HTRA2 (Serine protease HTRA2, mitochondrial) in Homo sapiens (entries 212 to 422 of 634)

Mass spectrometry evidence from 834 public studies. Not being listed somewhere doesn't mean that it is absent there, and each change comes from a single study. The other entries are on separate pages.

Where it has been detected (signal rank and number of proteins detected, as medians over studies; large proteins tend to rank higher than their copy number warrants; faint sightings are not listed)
• U-87 MG cells; no. 2900 of 7900 (2 studies, 2700 to 3100)
• ReN-derived astrocytes; no. 1600 of 2300 (1 study)
• thyroid gland; no. 2100 of 4100 (2 studies, 2000 to 2300)
• motor cortex; no. 1800 of 3000 (1 study)
• pancreatic islets; no. 2800 of 6900 (1 study)
• SK-N-BE(2) cells; no. 2700 of 6600 (2 studies, 1800 to 3600)
• AMO-1 cells; no. 2100 of 3900 (2 studies, 1600 to 2600)
• SK-N-SH cells; no. 1900 of 3300 (1 study)
• skin fibroblasts; no. 2200 of 4500 (6 studies, 1700 to 3300)
• MCF-7 cells; no. 2800 of 6700 (16 studies, middle half 2000 to 3900)
• CA1 region of hippocampus; no. 2500 of 5300 (1 study)
• differentiated neurons; no. 1900 of 3200 (1 study)
• bladder cancer cell lines; no. 2400 of 4900 (1 study)
• ovarian tumor; no. 2900 of 7300 (3 studies, 1700 to 3400)
• brain; no. 2400 of 5100 (3 studies, 570 to 2700)
• RD cells; no. 3000 of 7700 (2 studies, 2400 to 3500)
• RKO cells; no. 2500 of 5200 (7 studies, 1500 to 2800)
• BT-474 cells; no. 2700 of 6100 (3 studies, 1400 to 3700)
• fibroblasts; no. 2300 of 4700 (3 studies, 2200 to 2400)
• prostate cancer organoids; no. 2900 of 7100 (1 study)
• kidney tubulointerstitium; no. 2800 of 6800 (1 study)
• vertebra; no. 2600 of 5700 (1 study)
• T47D cells; no. 2600 of 5900 (3 studies, 1300 to 3900)
• DLD-1 cells; no. 2600 of 5600 (6 studies, 1400 to 2900)
• Hep3B2.1-7 cells; no. 2800 of 6600 (1 study)
• soleus muscle; no. 2300 of 4700 (2 studies, 1800 to 2900)
• SK-N-SH cells (Homo sapiens with Japanese encephalitis virus); no. 1900 of 3200 (1 study)
• SH-SY5Y cells; no. 3100 of 8000 (10 studies, middle half 2700 to 3400)
• organotypic epidermis; no. 2800 of 6700 (1 study)
• AGS cells; no. 2800 of 6500 (2 studies, 2700 to 2900)
• NCI-H660 cells; no. 3400 of 9500 (1 study)
• proximal tubular epithelial cells; no. 2800 of 6400 (1 study)
• Huh7 xenograft tumor (Homo sapiens with Mus musculus); no. 2300 of 4400 (1 study)
• skull; no. 2300 of 4200 (2 studies, 2100 to 2400)
• NCI-H1650 cells; no. 2000 of 3300 (1 study)
• esophagus; no. 2400 of 4600 (2 studies, 2000 to 2700)
• LP-1 cells; no. 3200 of 8100 (1 study)
• Caco-2 cells (Homo sapiens with Severe acute respiratory syndrome coronavirus 2); no. 2500 of 4900 (3 studies, 1800 to 3400)
• LNCaP cells; no. 2800 of 6400 (4 studies, 2300 to 4400)
• exocrine pancreas; no. 2700 of 5800 (2 studies, 1700 to 3700)
• brain microvascular endothelial cells; no. 2500 of 5100 (4 studies, 1900 to 2700)
• SK-N-SH cells (Homo sapiens with West Nile virus); no. 2000 of 3200 (1 study)
• skin; no. 2400 of 4700 (4 studies, 1900 to 3000)
• neutrophils; no. 2500 of 5000 (1 study)
• HUVEC-CS cells; no. 2700 of 5900 (1 study)
• cultured breast cell line; no. 3000 of 6900 (1 study)
• JeKo-1 cells; no. 2700 of 5500 (1 study)
• circulating osteoprogenitor cells; no. 1900 of 2900 (1 study)
• breast; no. 2900 of 6600 (2 studies, 2200 to 3600)
• THP-1 cells; no. 2800 of 5900 (9 studies, middle half 1900 to 3600)
• umbilical vein endothelial cells; no. 2800 of 5900 (3 studies, 2200 to 3500)
• SW480 cells; no. 3000 of 6900 (7 studies, 1600 to 3700)
• Calu-3 cells; no. 3100 of 7400 (2 studies, 2800 to 3500)
• blood platelets; no. 2300 of 4100 (1 study)
• SNU-423 cells; no. 2900 of 6600 (1 study)
• prostate cancer cells; no. 3300 of 8400 (2 studies, 2400 to 4200)
• ME-1 cells; no. 2800 of 5800 (1 study)
• GAMG cells; no. 3000 of 7000 (2 studies, 2200 to 3900)
• Mast97 cells; no. 3400 of 8700 (1 study)
• TIG-3 cells; no. 3000 of 6700 (1 study)
• AC16 cells; no. 2900 of 6500 (2 studies, 2200 to 3700)
• endothelial cells; no. 2400 of 4300 (1 study)
• T cells; no. 2400 of 4400 (3 studies, 1800 to 2600)
• 22Rv1 cells; no. 2700 of 5600 (6 studies, 1600 to 4000)
• SET-2 cells; no. 2800 of 5900 (1 study)
• HFF-1 cells; no. 3100 of 7200 (2 studies, 3000 to 3300)
• BT-549 cells; no. 2800 of 5900 (2 studies, 1400 to 4300)
• colon mucosa; no. 2400 of 4200 (3 studies, 2000 to 3300)
• LNCaP AI cells; no. 3100 of 6700 (1 study)
• stem cell-derived cardiomyocyte aggregates; no. 2300 of 4000 (1 study)
• paraganglioma; no. 2200 of 3500 (1 study)
• microglia; no. 3200 of 7200 (1 study)
• glioblastoma cells; no. 3100 of 6800 (4 studies, 1300 to 3600)
• patient-derived tumoroids; no. 3100 of 6600 (1 study)
• HCT116 cells; no. 2900 of 6000 (24 studies, middle half 2600 to 3400)
• gastric cancer cell lines; no. 3300 of 7500 (1 study)
• breast tumor; no. 2600 of 4700 (4 studies, 1100 to 3100)
• MD55A3 cells; no. 3300 of 7700 (1 study)
• dentate gyrus; no. 2600 of 4900 (1 study)
• neural stem cells; no. 3500 of 8400 (2 studies, 3300 to 3600)
• MO3.13 cells; no. 2100 of 3200 (1 study)
• cancer cell lines; no. 3200 of 6900 (2 studies, 1500 to 4800)
• MFM223 and MDA-MB-231 cells; no. 3200 of 6900 (1 study)
• ovarian carcinoma; no. 2500 of 4400 (1 study)
• Merkel cell carcinoma xenograft tumor (Homo sapiens with Mus musculus); no. 3900 of 11000 (1 study)
• SCC-25 cells; no. 2200 of 3300 (1 study)
• 293T cells (Homo sapiens with Severe acute respiratory syndrome coronavirus 2); no. 3300 of 7600 (1 study)
• iPSC-derived neurons; no. 3200 of 6900 (3 studies, 830 to 4900)
• placental villi (Homo sapiens with Zika virus); no. 2200 of 3200 (1 study)
• 293T cells; no. 3300 of 7600 (1 study)
• urothelial tumor cells; no. 2300 of 3700 (1 study)
• epidermis of skin equivalent; no. 2300 of 3700 (1 study)
• HFF-1 cells (Homo sapiens with Human betaherpesvirus 5); no. 2700 of 5100 (1 study)
• monocyte-derived macrophages; no. 2900 of 5800 (5 studies, 1400 to 3900)
• cholangiocytes; no. 3400 of 7500 (1 study)
• MAST109 cells; no. 3600 of 8700 (1 study)
• HGEK-16 gingival keratinocytes (Homo sapiens with Aggregatibacter aphrophilus with Aggregatibacter actinomycetemcomitans); no. 2200 of 3300 (1 study)
• bronchoalveolar lavage fluid; no. 2700 of 4600 (1 study)
• liver spheroids; no. 3000 of 5900 (1 study)
• right atrial appendage; no. 2500 of 3900 (1 study)
• HGEK-16 gingival keratinocytes (Homo sapiens with Aggregatibacter aphrophilus); no. 2300 of 3300 (1 study)
• hippocampus; no. 2600 of 4200 (3 studies, 2500 to 2800)
• iPSC-derived cortical neurons; no. 2900 of 5500 (2 studies, 2600 to 3200)
• Purkinje cells; no. 2300 of 3400 (1 study)
• placental villi; no. 2200 of 3200 (1 study)
• KBM-7 cells; no. 3400 of 7500 (1 study)
• pelvis; no. 2900 of 5400 (1 study)
• A2780 cells; no. 3400 of 7600 (2 studies, 3000 to 3900)
• NB4 cells; no. 3100 of 6000 (1 study)
• IMR-90 cells; no. 3400 of 7500 (1 study)
• lung; no. 3400 of 7300 (4 studies, 2700 to 4100)
• cortical organoids; no. 2800 of 4900 (4 studies, 2300 to 3200)
• A375 cells; no. 3100 of 6100 (11 studies, middle half 2600 to 3700)
• intestinal organoid monolayers (Homo sapiens with microbial community); no. 3200 of 6300 (1 study)
• fibroblasts (Homo sapiens with human cytomegalovirus); no. 3200 of 6600 (1 study)
• MM6 cells; no. 3100 of 5900 (1 study)
• limbal epithelial stem cells; no. 2600 of 4100 (1 study)
• stem cell-derived islets; no. 2800 of 4700 (1 study)
• UM-UC-3 cells; no. 2600 of 4100 (2 studies, 1800 to 3400)
• OVCAR-3 cells; no. 3800 of 8700 (2 studies, 3500 to 4000)
• A549 cells (Homo sapiens with Influenza A virus); no. 3700 of 8600 (3 studies, 3600 to 6100)
• iPSC-derived retinal pigment epithelium; no. 3500 of 7600 (1 study)
• NCI-H292 cells; no. 3100 of 6000 (1 study)
• SUM159PT cells; no. 3000 of 5600 (5 studies, 1700 to 4400)
• MV4-11 cells; no. 3300 of 6700 (5 studies, 2200 to 3400)
• blood neutrophils; no. 2600 of 4200 (4 studies, 1100 to 3100)
• OCI-AML3 cells; no. 3200 of 6000 (1 study)
• synovial fibroblasts; no. 3200 of 6000 (1 study)
• SK-N-BE(2)-C cells; no. 2800 of 4700 (1 study)
• CD4+ CAR-T cells; no. 2900 of 5100 (1 study)
• KG-1 cells; no. 3200 of 6000 (1 study)
• temporal cortex; no. 2900 of 4800 (2 studies, 2800 to 2900)
• honeycomb cyst airway; no. 2400 of 3500 (1 study)
• Calu-3 cells (Homo sapiens with Severe acute respiratory syndrome coronavirus 2); no. 3600 of 7400 (3 studies, 2900 to 4600)
• myotubes; no. 2900 of 4800 (1 study)
• Mono-Mac-6 cells; no. 3200 of 6000 (1 study)
• intracellular in epithelial cells (Pseudomonas aeruginosa with Homo sapiens); no. 2700 of 4200 (1 study)
• SNU-387 cells; no. 3300 of 6300 (2 studies, 2700 to 3900)
• T-REx-293 cells; no. 3500 of 7100 (2 studies, 3300 to 3700)
• nasal mucosa; no. 2600 of 4000 (1 study)
• pancreatic stellate cells; no. 2700 of 4200 (1 study)
• dermal fibroblasts; no. 3200 of 5800 (5 studies, 2300 to 4100)
• SK-HEP-1 cells; no. 2500 of 3600 (1 study)
• cardiac fibroblasts; no. 2600 of 3900 (1 study)
• SK-BR-3 cells; no. 3100 of 5600 (3 studies, 2200 to 3700)
• pancreatic duct-like organoids; no. 3000 of 5200 (2 studies, 2300 to 3700)
• Huh7 cells (Homo sapiens with Severe acute respiratory syndrome coronavirus 2); no. 3200 of 5900 (2 studies, 2800 to 3700)
• white matter; no. 3500 of 6900 (1 study)
• KG-1a cells; no. 3200 of 6000 (1 study)
• H4 cells; no. 3000 of 5100 (1 study)
• OVSAHO cells; no. 3000 of 5000 (1 study)
• cerebral organoids; no. 3500 of 6800 (5 studies, 1700 to 4600)
• pluripotent stem cells; no. 3200 of 5600 (1 study)
• colon; no. 3200 of 5800 (2 studies, 3200 to 3300)
• melanoma; no. 3600 of 7300 (3 studies, 2300 to 3600)
• Huh7 cells; no. 3600 of 7400 (9 studies, middle half 2400 to 4700)
• MOLM-13 cells; no. 3700 of 7600 (2 studies, 3600 to 3800)
• Flp-In 293 cells; no. 3700 of 7700 (1 study)
• SK-N-SH cells (Homo sapiens with Severe acute respiratory syndrome coronavirus 2); no. 2900 of 4600 (1 study)
• A549 cells; no. 3600 of 7100 (18 studies, middle half 2700 to 4100)
• retinal pigment epithelium; no. 3600 of 7100 (1 study)
• KMS-34 cells; no. 2900 of 4700 (1 study)
• colon cancer cells; no. 3300 of 6100 (1 study)
• A375R cells; no. 3200 of 5600 (1 study)
• OVCAR-8 cells; no. 3300 of 6000 (1 study)
• neural progenitor cells; no. 3700 of 7500 (2 studies, 3100 to 4300)
• 143B cells; no. 2900 of 4500 (1 study)
• OCI-AML5 cells; no. 3300 of 5900 (1 study)
• bronchial epithelial cells; no. 3200 of 5500 (1 study)
• A431 cells; no. 3900 of 8000 (2 studies, 3100 to 4600)
• EGI-1 cells; no. 3300 of 5800 (1 study)
• RC-K8 cells; no. 3800 of 7800 (1 study)
• astrocytes; no. 3000 of 4800 (2 studies, 2800 to 3300)
• carotid atherosclerotic plaque; no. 2900 of 4400 (1 study)
• bone marrow mesenchymal stromal cells; no. 3100 of 4800 (2 studies, 2600 to 3500)
• HFFF2 cells (Homo sapiens with Human betaherpesvirus 5); no. 3600 of 6800 (1 study)
• colorectal cancer organoids; no. 3500 of 6200 (1 study)
• urinary bladder; no. 3000 of 4600 (1 study)
• metastatic pancreatic ductal adenocarcinoma tumor; no. 3700 of 7000 (1 study)
• astrocytes (Homo sapiens with Human immunodeficiency virus 1 with Severe acute respiratory syndrome coronavirus 2); no. 3300 of 5600 (1 study)
• patient-derived glioblastoma cells; no. 2800 of 4100 (1 study)
• nasal epithelium ALI culture (Homo sapiens with Severe acute respiratory syndrome coronavirus 2); no. 2900 of 4300 (1 study)
• KM12C cells; no. 3700 of 6800 (1 study)
• nasal epithelium ALI culture; no. 2900 of 4300 (1 study)
• hTERT RPE-1 cells; no. 3900 of 7800 (2 studies, 3800 to 4100)
• mesenchymal stem cells; no. 3600 of 6300 (3 studies, 1900 to 4100)
• KM12SM cells; no. 3700 of 6700 (1 study)
• tonsil; no. 3200 of 5000 (1 study)
• A549 cells (Homo sapiens with Human adenovirus C serotype 5); no. 3400 of 5600 (1 study)
• bronchial epithelial cells (Homo sapiens with Severe acute respiratory syndrome coronavirus 2); no. 3300 of 5400 (1 study)
• Kasumi-1 cells; no. 3500 of 5900 (1 study)
• DKFZ-BT40 cells; no. 3400 of 5600 (1 study)
• SKM-1 cells; no. 3500 of 6000 (1 study)
• OE33 cells; no. 3300 of 5500 (1 study)
• iPSC-derived cardiac cells; no. 3700 of 6800 (1 study)
• N/TERT keratinocytes; no. 3100 of 4700 (1 study)
• A549-ACE2 cells (Homo sapiens with Severe acute respiratory syndrome coronavirus 2); no. 3500 of 6000 (2 studies, 3400 to 3600)
• bronchial epithelial cells (Homo sapiens with Severe acute respiratory syndrome-related coronavirus); no. 3400 of 5400 (1 study)
• pericytes (Homo sapiens with Human immunodeficiency virus 1 with Severe acute respiratory syndrome coronavirus 2); no. 3700 of 6500 (1 study)
• MEL202 R625G-DEG cells; no. 4000 of 7900 (1 study)
• trophectoderm-like cells; no. 4200 of 8600 (1 study)
• anterior lens capsule; no. 3400 of 5500 (1 study)
• pericytes; no. 3700 of 6500 (1 study)
• RS4;11 cells; no. 3500 of 5800 (1 study)
• A549-ACE2 cells (Homo sapiens with Severe acute respiratory syndrome-related coronavirus); no. 3500 of 5700 (1 study)
• HMy2.C1R cells; no. 4000 of 7700 (1 study)
• EA.hy926 cells; no. 4100 of 7900 (2 studies, 3900 to 4200)
• SIG-M5 cells; no. 3500 of 5800 (1 study)
• pericytes (Homo sapiens with Severe acute respiratory syndrome coronavirus 2); no. 3700 of 6500 (1 study)
• pancreatic neuroendocrine neoplasm; no. 3900 of 7000 (1 study)
• lentoid bodies; no. 4300 of 8700 (1 study)